VIT_03s0017g01760 (Gamma aminobutyrate transaminase 3, chloroplastic), Vitis vinifera [F6HTM6]

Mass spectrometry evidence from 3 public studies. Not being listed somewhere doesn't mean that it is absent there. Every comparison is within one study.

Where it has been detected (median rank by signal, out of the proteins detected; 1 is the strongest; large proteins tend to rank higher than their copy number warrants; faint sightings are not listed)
- berry skin (Vitis vinifera with Vitis labrusca) — #120 of 820 (1 study)
- berry skin (Vitis vinifera with Vitis berlandieri with Vitis riparia) — #150 of 1000 (1 study)
- berry skin — #190 of 1000 (1 study)
- leaf petiole (Vitis vinifera with Grapevine red blotch virus) — #530 of 4000 (1 study)
- leaf (Vitis vinifera with Grapevine red blotch virus) — #510 of 3000 (1 study)
- young leaf — #460 of 2400 (1 study)
- young leaf (Vitis vinifera with Grapevine red blotch virus) — #470 of 2400 (1 study)
- leaf — #520 of 2900 (1 study)
- leaf petiole — #610 of 3900 (1 study)
- berry mesocarp — #490 of 1400 (1 study)